28S ribosomal protein S34, mitochondrial (mrps34) in Danio rerio

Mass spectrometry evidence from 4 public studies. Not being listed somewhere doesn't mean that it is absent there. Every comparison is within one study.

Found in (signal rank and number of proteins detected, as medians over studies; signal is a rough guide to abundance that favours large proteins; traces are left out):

- PAC2 cells: #1600 of 6400 (1 study)
- ventricle: #2400 of 5000 (1 study)
- liver: #2700 of 5200 (1 study)
- atrium: #2900 of 5300 (1 study)
- larval trunk: #3200 of 5700 (1 study)

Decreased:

- zebrafish PAC2 embryonic cell line cultured cells | day 28 (late stationary phase) vs day 4 (early exponential phase) | 1.6× (n=3)
- zebrafish PAC2 embryonic cell line cultured cells | day 18 (early stationary phase) vs day 7 (mid-exponential phase) | 1.5× (n=3)